== Alpha-1,4 glucan phosphorylase (glgP), Pseudomonas putida [Q88CY8] ==

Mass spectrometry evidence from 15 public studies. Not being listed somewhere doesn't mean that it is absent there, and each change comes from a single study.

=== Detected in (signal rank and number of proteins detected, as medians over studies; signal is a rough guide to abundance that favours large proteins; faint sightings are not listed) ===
  cultured cells	no. 300 of 2000 (14 studies, middle half 230 to 580)

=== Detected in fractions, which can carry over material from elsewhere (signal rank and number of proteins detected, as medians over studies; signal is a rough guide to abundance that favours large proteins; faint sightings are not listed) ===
  cultured cells, membranes	no. 130 of 2400 (1 study)

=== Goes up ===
  acetate vs glucose as carbon source — Pseudomonas putida KT2440 wild-type strain cultures — 6.4× (n=3)
  48 h vs 8 h in deepwell plates — Pseudomonas putida KT2440 engineered strain 2595 — 1.5× (n=3)
  48 h vs 8 h in tubes — Pseudomonas putida KT2440 engineered strain 2595 — 1.7× (n=3)
  CRISPRi PP_0751+PP_4191 vs control strain — Pseudomonas putida KT2440 CRISPRi strains engineered for isoprenol production — 1.7× (n=3)

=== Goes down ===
  p-coumarate added to D-alanine and L-malate vs D-alanine and L-malate alone — engineered Pseudomonas putida KT2440 strain grown in M9 minimal medium — 1.6× (n=3)
  isoprenol vs no isoprenol — Pseudomonas putida KT2440 strain HGL0496 cultured in M9 glucose medium — 1.6× (n=3)
  isoprenol vs no isoprenol — Pseudomonas putida KT2440 strain HGL0500 cultured in M9 glucose medium — 1.9× (n=3)
  1 g/L isoprenol vs no isoprenol — Pseudomonas putida KT2440 carrying an empty vector — 1.8× (n=4)
  CRISPRi of PP_0813, PP_0814, PP_1769 vs control strain — Pseudomonas putida KT2440 isoprenol-producing CRISPRi strains — 3.4× (n=3)
  CRISPRi of PP_0813, PP_1769, PP_4189 vs control strain — Pseudomonas putida KT2440 isoprenol-producing CRISPRi strains — 4× (n=3)
  CRISPRi PP_0751+PP_1317 vs control strain — Pseudomonas putida KT2440 CRISPRi strains engineered for isoprenol production — 1.6× (n=3)
  CRISPRi PP_0751+PP_2136 vs control strain — Pseudomonas putida KT2440 CRISPRi strains engineered for isoprenol production — 1.7× (n=3)
  acetate-evolved clone vs parental strain, both grown in 100 mM acetate — genome-reduced Pseudomonas putida KT2440 SEM1.4 cells grown on acetate minimal medium — 5.6× (n=4)
  gacA E197K and fabB L77P double mutant vs parental strain, both grown in 100 mM acetate — genome-reduced Pseudomonas putida KT2440 SEM1.4 cells grown on acetate minimal medium — 5.1× (n=4)